Ccdc97 (Coiled-coil domain-containing protein 97), Mus musculus

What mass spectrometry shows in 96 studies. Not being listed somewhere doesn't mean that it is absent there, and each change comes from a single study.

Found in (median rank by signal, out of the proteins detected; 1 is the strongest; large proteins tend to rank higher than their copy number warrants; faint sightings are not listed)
* CGR8 cells	no. 2000 of 6000 (1 study)
* activated CD4+ T cells	no. 1900 of 4600 (2 studies, 1500 to 2300)
* glomerulus	no. 2300 of 6300 (1 study)
* bone marrow inflammatory monocytes	no. 2800 of 6700 (1 study)
* microglia	no. 3400 of 8300 (2 studies, 3000 to 3800)
* immortalized bone marrow-derived macrophages	no. 2800 of 5100 (1 study)
* spinal cord stem cell cultures	no. 3500 of 7700 (1 study)
* E0771 cells	no. 3100 of 6000 (1 study)
* lung adenocarcinoma cells	no. 3100 of 5500 (1 study)
* round spermatids	no. 3200 of 6100 (2 studies, 2800 to 3700)
* embryonic stem cells	no. 3000 of 5300 (11 studies, middle half 2600 to 4100)
* bone marrow pro/pre-B cells	no. 2700 of 4200 (1 study)
* small cell lung cancer cells	no. 3300 of 5700 (1 study)
* late 1-cell embryo	no. 3300 of 5200 (2 studies, 3100 to 3500)
* intestine	no. 4000 of 7800 (2 studies, 3800 to 4300)
* T cells	no. 3800 of 6800 (2 studies, 3600 to 4000)
* kidney	no. 3900 of 6800 (1 study)
* late 2-cell embryo	no. 3400 of 5200 (2 studies)
* CD4+ T cells	no. 4100 of 7500 (2 studies, 3400 to 4900)
* embryo head	no. 4100 of 7400 (1 study)
* NIH-3T3 cells	no. 4000 of 6800 (1 study)
* pluripotent stem cells	no. 4100 of 7000 (1 study)
* MH22a cells	no. 3900 of 6300 (1 study)
* subcutaneous adipose tissue	no. 4600 of 8700 (1 study)
* BMA3.1A7 cells	no. 3700 of 5500 (1 study)
* spermatocytes	no. 4100 of 7000 (1 study)
* spermatogonia	no. 4200 of 7300 (1 study)
* MutuDC cells	no. 4000 of 6400 (1 study)
* neural progenitor cells	no. 4000 of 6300 (1 study)
* retina	no. 4200 of 6900 (2 studies, 4200 to 4300)
* mast cells	no. 4100 of 6600 (1 study)
* Hepa 1-6 cells	no. 4500 of 7800 (1 study)
* B16 cells	no. 3800 of 5600 (1 study)
* primary myoblasts	no. 4000 of 6000 (1 study)
* hippocampus	no. 4700 of 8400 (1 study)
* CD8+ T cells	no. 4300 of 6900 (4 studies, 3500 to 4700)
* fibroblasts	no. 4700 of 7900 (1 study)
* visceral adipose tissue	no. 5000 of 8700 (1 study)
* Th2 cells	no. 4500 of 7200 (2 studies, 4400 to 4600)
* podocytes	no. 4600 of 7400 (1 study)
* pancreatic cancer cells	no. 4500 of 7100 (1 study)
* BV-2 cells	no. 4600 of 7100 (2 studies, 4200 to 4900)
* testis	no. 5000 of 8400 (3 studies, 3500 to 7300)
* hepatoma cells	no. 5100 of 8600 (1 study)
* spleen	no. 5100 of 8600 (3 studies, 4700 to 5800)
* brown adipose tissue	no. 4900 of 7900 (1 study)
* activated B cells	no. 4800 of 7800 (2 studies, 3900 to 5800)
* somites	no. 4900 of 7500 (1 study)
* anterior presomitic mesoderm	no. 4900 of 7500 (1 study)
* B16-F10 cells	no. 4900 of 7400 (1 study)
* embryonic fibroblasts	no. 4800 of 6900 (7 studies, 2800 to 5400)
* muscle stem cells	no. 4800 of 6900 (1 study)
* posterior presomitic mesoderm	no. 5000 of 7400 (1 study)
* kidney glomerulus	no. 5700 of 8800 (1 study)
* blood progenitor cells	no. 5500 of 8300 (1 study)
* cerebral cortex	no. 5400 of 7800 (2 studies, 4800 to 6000)
* thalamus	no. 5900 of 8800 (1 study)
* brain	no. 6100 of 9400 (3 studies, 4000 to 6800)
* glomeruli	no. 6500 of 9700 (1 study)

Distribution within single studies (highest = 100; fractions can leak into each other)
* microglia 100, BV-2 cells 46, cultured microglia 15
* fractions of neural stem cells: cytosol 100, whole 70, nucleus 35

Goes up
* LPS + IL-4 stimulation vs naive — primary B cells from mouse lymph nodes, activated in culture — 4.5-fold (n=3)
* activated vs naive — primary B cells from mouse lymph nodes — 5.1-fold (n=3)
* LPS and IL-4 (24 h) vs naive — CD19+ B cells sorted from lymph nodes of adult C57BL/6 mice — 8.2-fold (n=3)
* anti-CD40 (40 h) vs naive — B cells purified from lymph nodes of adult C57BL/6 mice — 1.9-fold (n=3)
* anti-CD40 + IL-4 (40 h) vs naive — B cells purified from lymph nodes of adult C57BL/6 mice — 2.9-fold (n=3)
* anti-IgM (40 h) vs naive — B cells purified from lymph nodes of adult C57BL/6 mice — 4.2-fold (n=3)
* anti-IgM + anti-CD40 (40 h) vs naive — B cells purified from lymph nodes of adult C57BL/6 mice — 4.8-fold (n=3); this study has 2 more such comparisons
* CD3/CD28 stimulation for 48 h vs not stimulated, Foxk1 knockout — CD8+ T cells from wild-type mice — 1.9-fold (n=4)
* Pam3CSK4 priming then transfected Kdo2-lipid A vs untreated — immortalized bone-marrow-derived macrophages from mice — quantified only in Primed + Kdo2 (n=3)
* ischemia-reperfusion injury vs sham, both on methionine-deprived diet — kidney of male mice — 1.7-fold (n=3)
* postnatal day 5 vs day 2 — oocytes isolated from mouse ovaries — 1.6-fold (n=6)
* cerulein-induced acute pancreatitis vs sham — pancreas of mice — 1.8-fold (n=6)
* early pachytene vs zygotene spermatocytes — sorted male germ cells from mouse testis — 2.5-fold (n=3)

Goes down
* 8-cell embryo vs 4-cell embryo — mouse oocytes and preimplantation embryos — 1.7-fold (n=3)
* CRM12 C. rodentium-attached cells (6 dpi) vs uninfected — EpCAM+ colonic epithelial cells sorted from distal colon of C57BL/6 mice — 1.3-fold (n=3)
* Foxn1 overexpression vs GFP control, both in hypoxia — cultured mouse keratinocytes co-cultured with dermal fibroblasts — 2.9-fold
* zygotene vs leptotene spermatocytes — sorted male germ cells from mouse testis — 2.1-fold (n=3)

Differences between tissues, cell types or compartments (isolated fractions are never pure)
* nucleus vs whole cell input — mouse neural stem cells — 2.1-fold lower (n=4)
* nucleus vs cytosol — mouse neural stem cells — 2.9-fold lower (n=4)

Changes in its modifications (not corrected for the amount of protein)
* S210 phosphorylation (Q9DBT3): p38a deletion (4-hydroxytamoxifen) vs ethanol vehicle — mouse mammary tumour cells with a conditional p38a (Mapk14) allele, SILAC-labelled cultures, phosphopeptide-enriched — 1.7-fold higher (n=7)
* S212 phosphorylation (Q9DBT3): chronic insulin vs untreated, both insulin-stimulated — mouse 3T3-L1 adipocytes differentiated in culture — 1.7-fold higher (n=4)
* S254 phosphorylation (Q9DBT3): 32 °C vs 37 °C, both in 350 mOsm/l medium — quiescent primary lung fibroblasts from mice, grown to confluence in culture — 1.6-fold higher (n=2)